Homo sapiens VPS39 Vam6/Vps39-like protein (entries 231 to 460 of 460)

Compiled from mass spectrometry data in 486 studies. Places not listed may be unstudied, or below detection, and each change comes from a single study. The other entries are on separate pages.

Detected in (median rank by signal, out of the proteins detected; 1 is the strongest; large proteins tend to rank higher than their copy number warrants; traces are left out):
* PSN1 cells  no. 4300 of 8900 (1 study)
* keratinocytes  no. 3200 of 4900 (1 study)
* craniopharyngioma  no. 3300 of 5300 (1 study)
* A549-hACE2 cells  no. 3700 of 6700 (1 study)
* Hep3B2.1-7 cells  no. 3700 of 6600 (1 study)
* NCI-H2030 cells  no. 3600 of 6200 (1 study)
* brain  no. 3500 of 5700 (2 studies, 3400 to 3500)
* SH-SY5Y cells  no. 4000 of 7500 (11 studies, middle half 3500 to 4200)
* HEK293A cells  no. 3000 of 4400 (1 study)
* esophagus  no. 3600 of 6000 (1 study)
* AsPC-1 cells  no. 3800 of 6700 (1 study)
* A549-hACE2 cells (Homo sapiens with Severe acute respiratory syndrome coronavirus 2)  no. 3800 of 6700 (1 study)
* colon mucosa  no. 3300 of 4900 (1 study)
* bone marrow mesenchymal stem cells  no. 3500 of 5500 (2 studies, 2300 to 4600)
* MV4-11 cells  no. 4000 of 7400 (3 studies, 2900 to 5100)
* KM12 cells  no. 3800 of 6700 (1 study)
* MDA-MB-468 cells  no. 3800 of 6700 (3 studies, 3300 to 5300)
* kidney  no. 3700 of 6400 (1 study)
* dentate gyrus  no. 3300 of 4900 (1 study)
* KBM-7 cells  no. 4100 of 7500 (1 study)
* neural stem cells  no. 4300 of 8400 (2 studies, 4000 to 4600)
* U-87 MG cells  no. 4200 of 7900 (2 studies)
* articular chondrocytes  no. 4000 of 7200 (1 study)
* CD4+CCR6+ T cells  no. 3300 of 5000 (1 study)
* Huh7 cells (Homo sapiens with Severe acute respiratory syndrome coronavirus 2)  no. 4100 of 7600 (1 study)
* intestinal epithelial cell monolayers  no. 3500 of 5500 (1 study)
* GSC456 glioblastoma stem cells  no. 4000 of 7000 (1 study)
* cortical organoids  no. 3500 of 5400 (2 studies, 3200 to 3800)
* bronchial epithelial cells (Homo sapiens with Severe acute respiratory syndrome-related coronavirus)  no. 3500 of 5400 (1 study)
* Huh7 cells  no. 4200 of 7600 (5 studies, 1100 to 5300)
* PL-21 cells  no. 3600 of 5700 (1 study)
* A549 cells (Homo sapiens with Simian adenovirus Y25 with Severe acute respiratory syndrome coronavirus 2)  no. 3800 of 6400 (1 study)
* HCT116 cells  no. 4400 of 8300 (7 studies, 2800 to 5700)
* pancreatic stroma  no. 3500 of 5300 (1 study)
* MCF10A cells  no. 4000 of 6800 (4 studies, 3200 to 5100)
* osteoblasts  no. 4000 of 7100 (1 study)
* THP-1 cells  no. 3700 of 6100 (8 studies, middle half 2600 to 3900)
* colorectal tumor  no. 4800 of 10000 (1 study)
* PANC-1 cells  no. 4200 of 7500 (4 studies, 2900 to 4900)
* lung tumor  no. 4000 of 6800 (2 studies, 3500 to 4400)
* exocrine pancreas  no. 4000 of 6700 (1 study)
* bronchial epithelial cells (Homo sapiens with Severe acute respiratory syndrome coronavirus 2)  no. 3600 of 5400 (1 study)
* U251 cells  no. 4000 of 6600 (2 studies, 2800 to 5100)
* astrocytes (Homo sapiens with Severe acute respiratory syndrome coronavirus 2)  no. 3600 of 5600 (1 study)
* A2780 cells  no. 4200 of 7300 (3 studies, 2900 to 4500)
* astrocytes  no. 3600 of 5600 (1 study)
* low-grade serous ovarian carcinoma cell lines  no. 3600 of 5500 (1 study)
* RKO cells  no. 4000 of 6700 (2 studies, 3200 to 4800)
* LNCaP AI cells  no. 4000 of 6700 (1 study)
* 293T cells (Homo sapiens with Severe acute respiratory syndrome coronavirus 2)  no. 4300 of 7600 (1 study)
* Mono-Mac-6 cells  no. 3800 of 6000 (1 study)
* tumor  no. 3900 of 6200 (1 study)
* 293T cells  no. 4300 of 7600 (1 study)
* CD8+ CAR-T cells  no. 4000 of 6400 (1 study)
* astrocytes (Homo sapiens with Human immunodeficiency virus 1 with Severe acute respiratory syndrome coronavirus 2)  no. 3700 of 5600 (1 study)
* MIA PaCa-2 cells  no. 4400 of 7800 (2 studies, 3900 to 4800)
* pancreatic neuroendocrine neoplasm  no. 4200 of 7000 (1 study)
* MelJuSo cells  no. 4100 of 6700 (1 study)
* umbilical vein endothelial cells  no. 3800 of 5900 (3 studies, 2900 to 4200)
* left ventricle  no. 4100 of 6700 (2 studies, 4000 to 4200)
* T cells  no. 3600 of 5100 (1 study)
* pericytes  no. 4000 of 6500 (1 study)
* A549-ACE2 cells  no. 4000 of 6300 (1 study)
* HEK293 cells  no. 4400 of 7700 (17 studies, middle half 4000 to 4900)
* Huh7 cells (Homo sapiens with MERS coronavirus)  no. 4200 of 6900 (1 study)
* GP2d cells  no. 4200 of 6700 (1 study)
* Caco-2 cells  no. 4000 of 6300 (2 studies, 3600 to 4500)
* OCI-AML3 cells  no. 4000 of 6000 (1 study)
* SUM159PT cells  no. 4100 of 6400 (3 studies, 2800 to 4800)
* Merkel cell carcinoma xenograft tumor (Homo sapiens with Mus musculus)  no. 5300 of 11000 (1 study)
* LX-2 cells  no. 4400 of 7300 (2 studies, 4000 to 4800)
* A549 cells  no. 4400 of 7500 (11 studies, middle half 3500 to 4700)
* differentiated neural progenitor cells  no. 4000 of 5900 (1 study)
* MDA-MB-231 cells  no. 4400 of 7300 (8 studies, middle half 3800 to 4800)
* PLB-985 cells  no. 4000 of 5900 (1 study)
* pancreatic cancer cells  no. 4100 of 6300 (1 study)
* skin organoid epidermis  no. 4300 of 7100 (1 study)
* WM239A cells  no. 4400 of 7200 (1 study)
* A549-ACE2 cells (Homo sapiens with Severe acute respiratory syndrome coronavirus 2)  no. 4100 of 6300 (1 study)
* OCI-AML5 cells  no. 4000 of 5900 (1 study)
* BJ-5ta cells  no. 4200 of 6400 (1 study)
* HEK293T cells  no. 4600 of 7800 (9 studies, middle half 3700 to 5000)
* SNU-423 cells  no. 4300 of 6600 (1 study)
* NCI-H660 cells  no. 5100 of 9500 (1 study)
* NCI-H292 cells  no. 4100 of 6000 (1 study)
* iPSC-derived myoblasts  no. 4000 of 5700 (1 study)
* HMC3 cells  no. 4800 of 8200 (1 study)
* ARPE-19 cells  no. 4900 of 8300 (1 study)
* trophectoderm-like cells  no. 5000 of 8600 (1 study)
* SK-N-BE(2) cells  no. 4400 of 6800 (2 studies, 3900 to 4900)
* SW620 cells  no. 4400 of 6500 (1 study)
* SK-MEL-147 cells  no. 4800 of 8000 (1 study)
* pericytes (Homo sapiens with Human immunodeficiency virus 1 with Severe acute respiratory syndrome coronavirus 2)  no. 4400 of 6500 (1 study)
* NB4 cells  no. 4200 of 6000 (1 study)
* LS180 cells  no. 5700 of 11000 (1 study)
* OCI-AML2 cells  no. 4200 of 6100 (1 study)
* pericytes (Homo sapiens with Severe acute respiratory syndrome coronavirus 2)  no. 4400 of 6500 (1 study)
* induced pluripotent stem cells  no. 4900 of 7800 (11 studies, middle half 4100 to 5400)
* cardiac organoids  no. 4500 of 6600 (1 study)
* embryoid bodies  no. 4700 of 7200 (1 study)
* SNU-C5 cells  no. 5000 of 8000 (1 study)
* JHOC-5 cells  no. 4700 of 6900 (2 studies, 3300 to 6000)
* SK-MEL-28 cells  no. 5900 of 11000 (1 study)
* kidney tubulointerstitium  no. 4700 of 6800 (1 study)
* metastatic pancreatic ductal adenocarcinoma tumor  no. 4700 of 7000 (1 study)
* HepG2 cells  no. 5100 of 8200 (7 studies, 160 to 6100)
* DLD-1 cells  no. 5500 of 9300 (2 studies, 5200 to 5800)
* SNU-C5 cells (Homo sapiens with Escherichia coli)  no. 5400 of 9100 (1 study)
* SW480 cells  no. 5400 of 8800 (2 studies, 5000 to 5800)
* EBC-1 cells  no. 4800 of 7100 (1 study)
* T-REx-293 cells  no. 5500 of 8900 (1 study)
* prostate cancer organoids  no. 4900 of 7100 (1 study)
* giant cell tumor of bone cells  no. 4900 of 7000 (1 study)
* SW1463 cells  no. 5400 of 8600 (1 study)
* colon organoids  no. 5000 of 7500 (1 study)
* osteosarcoma cells  no. 4900 of 7100 (1 study)
* Calu-3 cells (Homo sapiens with Severe acute respiratory syndrome coronavirus 2)  no. 5100 of 7500 (2 studies, 4800 to 5300)
* Calu-3 cells  no. 5100 of 7400 (2 studies, 5000 to 5100)
* A431 cells  no. 5300 of 7900 (1 study)
* NCI-H1975 cells  no. 5300 of 7900 (1 study)
* KYSE-270 cells  no. 5500 of 8300 (1 study)
* BLM cells  no. 5300 of 7700 (1 study)
* 1321N1 cells  no. 6900 of 11000 (1 study)

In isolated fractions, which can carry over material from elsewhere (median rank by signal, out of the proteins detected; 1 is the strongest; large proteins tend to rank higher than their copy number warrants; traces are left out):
* K562 cells, lysosomes  no. 330 of 3700 (1 study)
* fibroblasts, organelles  no. 790 of 6700 (1 study)
* fibroblasts, organelles (Homo sapiens with Murine respirovirus)  no. 790 of 6700 (1 study)
* A549 cells, late endosomes (Homo sapiens with Influenza A virus)  no. 1000 of 7200 (1 study)
* HEK293T cells, lysosomes  no. 760 of 2700 (1 study)
* K562 cells, lysosomal insoluble fraction  no. 920 of 3600 (1 study)
* A549 cells, early endosomes (Homo sapiens with Influenza A virus)  no. 1800 of 7400 (1 study)
* cerebral cortex, synaptoneurosomes  no. 1600 of 5400 (1 study)
* angular gyrus, sarkosyl-insoluble fraction  no. 2100 of 7500 (1 study)
* glioblastoma cells, mitochondria-associated membranes  no. 2200 of 7500 (1 study)

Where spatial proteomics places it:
* cytosol, including cytoskeleton  HCC827 cells, NCI-H322 cells, U251 cells
* plasma membrane (UniProt gives cytoplasm and lysosome)  fibroblasts, A549 cells
* lysosome  HEK293 cells, iNeurons

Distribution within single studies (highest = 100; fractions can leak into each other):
* T47D cells 100, MDA-MB-157 cells 70, HCC1419 cells 70, MCF7 cells 57, down to HCC38 cells 37
* Kupffer cells 100, hepatic stellate cells 30, liver sinusoidal endothelial cells 18, hepatocytes 6
* foreskin fibroblasts 100, embryoid bodies 42, induced pluripotent stem cells 40
* foreskin fibroblasts 100, embryoid bodies 77, embryonic stem cells 56
* SK-MEL-1 cells 100, G-361 cells 100, SK-MEL-3 cells 93, A375 cells 85, down to SH-4 cells 46
* TALL-104 cells 100, MN-60 cells 75, ALL-PO cells 74, COG-LL-394h cells 73, down to NALL-1 cells 37
* COR-L24 cells 100, TT cells 94, KYSE-270 cells 30, SU.86.86 cells 21
* RPE1 cells 100, HEK293T cells 74, HCT116 cells 68, U2OS cells 39
* PANC-1 cells 100, Panc 10.05 cells 79, AsPC-1 cells 64, HPAC cells 28, down to SW1990 cells 4
* CaOV3 cells 100, KURAMOCHI cells 86, SK-OV-3 cells 72, NIH:OVCAR-3 cells 66, down to JHOC-5 cells 37

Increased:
* human 1BR3-hTERT immortalized fibroblasts; 6 Gy irradiation (48 h) vs untreated, in PBRM1 knockout cells: 1.5-fold (n=2)
* human A549 cells; NS1 G184R vs NS1 G184 virus (dsRNA-binding mutant, F103/M106 background): quantified only in dsRBD mutant FM G184R (n=6)
* human A549 lung carcinoma cells; cisplatin vs dimethylformamide vehicle: 1.5-fold (n=5)
* human Calu-3 cells; SARS-CoV-2 infection (24 h) vs mock: 1.3-fold (n=3)
* 10-week cortical organoids differentiated from human induced pluripotent stem cells vs human induced pluripotent stem cells (UCLiOO017-A-1 line); cortical organoids (IDMA medium) vs undifferentiated iPSCs: 1.9-fold (n=3)
* 10-week cortical organoids differentiated from human induced pluripotent stem cells vs human induced pluripotent stem cells (UCLiOO017-A-1 line); cortical organoids (BrainPhys medium) vs undifferentiated iPSCs: 2.8-fold (n=3)
* human neocortex-derived neuroepithelial stem cell cultures; 30 days of differentiation vs undifferentiated stem cells: 2.3-fold (n=3)
* human neocortex-derived neuroepithelial stem cell cultures; 60 days of differentiation vs undifferentiated stem cells: 3.1-fold (n=3)
* human neocortex-derived neuroepithelial stem cell cultures; 90 days of differentiation vs undifferentiated stem cells: 2.4-fold (n=3)
* human neocortex-derived neuroepithelial stem cell cultures; 120 days of differentiation vs undifferentiated stem cells: 2.1-fold (n=2)
* embryoid bodies differentiated from human HS980 embryonic stem cells vs human HS980 embryonic stem cells; embryoid body differentiation vs undifferentiated stem cells: 1.4-fold (n=3)
* human HCC827 lung adenocarcinoma cells; gefitinib-resistant HCC827/GR vs parental HCC827: 1.9-fold (n=3)
* human HEK293 cells; SDHA knockout vs control: 2-fold (n=3)
* human hiPSC-derived Ngn2-induced neurons vs human hiPSCs; Ngn2-induced neurons (18 days) vs hiPSCs: 5.2-fold (n=2)
* H9 human embryonic stem cells differentiating into induced neurons by NGN2 induction; day 1 vs day 0 of neuronal differentiation: 1.4-fold (n=2)
* H9 human embryonic stem cells differentiating into induced neurons by NGN2 induction; day 2 vs day 0 of neuronal differentiation: 1.8-fold (n=2)
* H9 human embryonic stem cells differentiating into induced neurons by NGN2 induction; day 4 vs day 0 of neuronal differentiation: 1.7-fold (n=2)
* H9 human embryonic stem cells differentiating into induced neurons by NGN2 induction; day 6 vs day 0 of neuronal differentiation: 1.6-fold (n=2); this study has 3 more such comparisons
* human iPSC-derived cells carrying doxycycline-inducible NGN2, cultured feeder-free; day 7 of neuronal induction vs undifferentiated iPSCs: 2-fold (n=3)
* human iPSC-derived cells carrying doxycycline-inducible NGN2, cultured feeder-free; day 14 of neuronal induction vs undifferentiated iPSCs: 2.2-fold (n=3)
* human KOLF2.1J iPSCs differentiated into neurons in culture; day 3 of neuronal differentiation vs undifferentiated iPSCs: 1.6-fold (n=5)
* human KOLF2.1J iPSCs differentiated into neurons in culture; day 10 of neuronal differentiation vs undifferentiated iPSCs: 1.7-fold (n=5)
* human KOLF2.1J iPSCs differentiated into neurons in culture; day 14 of neuronal differentiation vs undifferentiated iPSCs: 1.7-fold (n=5)
* human KOLF2.1J iPSCs differentiated into neurons in culture; day 21 of neuronal differentiation vs undifferentiated iPSCs: 1.8-fold (n=5)
* human KOLF2.1J iPSCs differentiated into neurons in culture; day 28 of neuronal differentiation vs undifferentiated iPSCs: 1.8-fold (n=5)
* human NGN3-inducible iPSC-derived neurons (NGN3m line) differentiated in culture; day 3 vs day 0 of doxycycline-induced NGN3 differentiation: 2.3-fold (n=3)
* human NGN3-inducible iPSC-derived neurons (NGN3m line) differentiated in culture; day 5 vs day 0 of doxycycline-induced NGN3 differentiation: 2.7-fold (n=3)
* human Ff-I01 iPSCs differentiated into hepatocyte-like cells in 2D culture; day 9 of differentiation vs day 0 iPSCs: 1.3-fold (n=3)
* human Ff-I01 iPSCs differentiated into hepatocyte-like cells in 2D culture; day 13 of differentiation vs day 0 iPSCs: 1.6-fold (n=3)
* human Ff-I01 iPSCs differentiated into hepatocyte-like cells in 2D culture; day 17 of differentiation vs day 0 iPSCs: 2-fold (n=2)
* human Ff-I01 iPSCs differentiated into hepatocyte-like cells in 2D culture; day 21 of differentiation vs day 0 iPSCs: 2.3-fold (n=3)
* human K562 cells with SNORD127 gene inactivated; PMA vs untreated, in SNORD127-inactivated cells: 1.9-fold (n=3)
* human K562 cells with SNORD98 gene inactivated; PMA vs untreated, in SNORD98-inactivated cells: 1.5-fold (n=4)
* human K562 cells with SNORD91A gene inactivated; PMA vs untreated, in SNORD91A-inactivated cells: 1.7-fold (n=4)
* immortalized human KM155C25 skeletal muscle satellite cells; differentiation day 4 (96 h) vs proliferating myoblasts (day -1): 1.3-fold (n=3)
* liver tissue from patients with hepatocellular carcinoma; hepatocellular carcinoma tumor vs adjacent non-tumor tissue: 2.9-fold (n=124)
* human LUHMES cells differentiated towards neurons in culture; day 15 of differentiation vs day 0, wild type: 1.9-fold (n=3)
* human MCF10A cells; TGF-β1 (10 days) vs untreated: 1.4-fold (n=2)
* human MDA-MB-231 breast cancer cells; palbociclib (7 days) vs DMSO, in serum-containing medium: 1.8-fold (n=2)
* human MDA-MB-231 breast cancer cells; palbociclib (7 days) vs DMSO, serum-free medium for the last 24 h: 1.7-fold (n=3)
* primary human myotubes differentiated in culture from skeletal muscle myoblasts in serum-free medium; IGF1 supplementation vs none, day 7 of differentiation: 2.8-fold (n=4)
* human NB1 neuroblastoma cells; ALKAL2 with lorlatinib vs ALKAL2 alone, 24 h: 1.3-fold (n=2)
* human PC3 prostate cancer cells vs human RWPE-1 benign prostate epithelial cells; PC3 prostate cancer cells vs benign RWPE-1 cells, both in MEM: 1.8-fold (n=3)
* human ReNcell neural stem cells differentiated into neurons; day 3 vs day 0 of neuronal induction, 2D culture: 1.4-fold (n=2)
* human ReNcell neural stem cells differentiated into neurons; day 8 vs day 0 of neuronal induction, 2D culture: 1.3-fold (n=2)
* human ReNcell neural stem cells differentiated into neurons; day 8 vs day 0 of neuronal induction, 3D culture: 1.3-fold (n=2)
* human ReNcell neural stem cells differentiated into neurons; day 18 vs day 0 of neuronal induction, 3D culture: 1.5-fold (n=2)
* human SH-SY5Y neuroblastoma cells; differentiated vs undifferentiated, wild type: 1.5-fold (n=3)
* human SH-SY5Y neuroblastoma cells; differentiation for 10 days vs undifferentiated, wild type: 1.8-fold (n=3)
* human SUM159 breast cancer cells; MZ1-resistant vs parental: 1.7-fold (n=4)
* PMA-differentiated human THP-1 macrophages vs human THP-1 cells; PMA-differentiated M0 macrophages vs undifferentiated THP-1 monocytes: 2.5-fold (n=3)
* human WI-38 fibroblast cells; aging vs control: 1.5-fold

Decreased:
* BRAF-inhibitor-resistant human A375R melanoma cells selected with PLX4032; CR-1-31-B (10 nM, 36 h) vs DMSO: 1.5-fold (n=4)
* primary B cells isolated from human peripheral blood and cultured; EBV infection (4 days) vs uninfected: 1.6-fold (n=3)
* primary B cells isolated from human peripheral blood and cultured; EBV infection (7 days) vs uninfected: 1.6-fold (n=3)
* human CHLA-10 Ewing sarcoma cells with doxycycline-inducible EWSR1-FLI1 shRNA; doxycycline-induced EWSR1-FLI1 knockdown vs untreated: 3.5-fold (n=3)
* primary chronic lymphocytic leukemia B cells from peripheral blood of patients, cultured ex vivo; 48 h after BCR stimulation vs before stimulation: 2-fold (n=6)
* microdissected parenchymal regions of pancreas from pancreatic ductal adenocarcinoma patients; neoplastic parenchyma vs histologically healthy acinar parenchyma: 1.9-fold (n=9)
* human HCT116 cells; indisulam (24 h) vs DMSO: 3.1-fold (n=6)
* lysosomes purified from human HEK293T cells; LYSET knockout vs wild type: 3.3-fold (n=3)
* human HMC3 microglial cells; narciclasine (24 h) vs DMSO: 2-fold (n=3)
* human induced pluripotent stem cells 201B7 vs human dermal fibroblasts HDF1388 in culture; iPSC 201B7 vs parental dermal fibroblasts: 3.7-fold (n=3)
* lysosomes isolated by Lyso-IP from human K562 CRISPRi cells (total lysosomal extract); ATP6V1E1 knockdown vs non-targeting control: 1.7-fold (n=3)
* laser-microdissected cells from FFPE lymph node tissue of a patient with composite lymphoma; classical Hodgkin lymphoma cells vs germinal centre B cells: 2.2-fold (n=4, technical repeats)
* human high-grade serous ovarian cancer cells; MEK inhibitor (72 h) vs DMSO: 2.4-fold (n=3)
* human PC-3 prostate cancer cells; long-term zinc treatment vs untreated: 2.1-fold (n=3)
* human SKOV3-IP1 ovarian cancer cells; 500 nM decitabine vs untreated: 1.9-fold (n=3)

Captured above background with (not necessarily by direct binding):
* anti-HA pull-downs from human A549 cells expressing HA-tagged viral proteins; HA-SARS-CoV-2 ORF3 pull-down vs control pull-down: 120-fold (n=4)
* biotinylated DNA pull-downs from nuclear extracts of human glioblastoma stem cells; IQGAP3 promoter region 1 DNA pull-down vs control pull-down: quantified only in promoter region 1 (n=2)
* biotinylated DNA pull-downs from nuclear extracts of human glioblastoma stem cells; IQGAP3 promoter region 2 DNA pull-down vs control pull-down: quantified only in promoter region 2 (n=2)
* streptavidin pull-downs from human HEK293 cells; BirA*Flag-tLT330 pull-down vs BirA*Flag alone: 12-fold (n=3)
* streptavidin pull-downs from human HEK293 cells; tLT330-BirA*Flag pull-down vs BirA*Flag alone: 8.7-fold (n=3)
* streptavidin pull-downs of APEX2-biotinylated proteins from human HEK293T cells; lysosomal APEX2 (LAMP1) vs cytosolic APEX2 (NES): 6.2-fold (n=3)
* streptavidin pull-downs of APEX2-biotinylated proteins from human HEK293T cells; late endosome/lysosome APEX2 (LAMTOR1) vs cytosolic APEX2 (NES): 3-fold (n=3)
* streptavidin pull-downs of biotinylated proteins from human MRC-5/hTERT lung fibroblasts expressing TurboID fusions; IRF9-TurboID vs TurboID-GFP, both with IFN-α2 for 20 min: quantified only in IRF9 20 min (n=3)

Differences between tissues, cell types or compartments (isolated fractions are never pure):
* Homo sapiens A549 cells; late vs early endosomes, infected without amphotericin B: 2.2-fold higher (n=3)
* Homo sapiens CD4+ T cells; nucleus vs cytosol, resting cells: 2.4-fold lower (n=3)
* Homo sapiens CD4+ T cells; membrane/organelle fraction vs cytosol, resting cells: 1.4-fold lower (n=3)
* Homo sapiens; fibroblasts vs iPSCs: 2.5-fold higher (n=3)
* Homo sapiens; foreskin fibroblasts vs H9 embryonic stem cells: 1.4-fold higher (n=3)
* Homo sapiens; foreskin fibroblasts vs HS980 embryonic stem cells: 1.8-fold higher (n=3)
* Homo sapiens foreskin fibroblasts; nuclear vs cytoplasmic fraction, mock-infected: 2-fold lower (n=3)
* Homo sapiens; hepatic stellate cells vs hepatocytes: 5.4-fold higher (n=3)
* Homo sapiens; liver sinusoidal endothelial cells vs hepatocytes: 3-fold higher (n=3)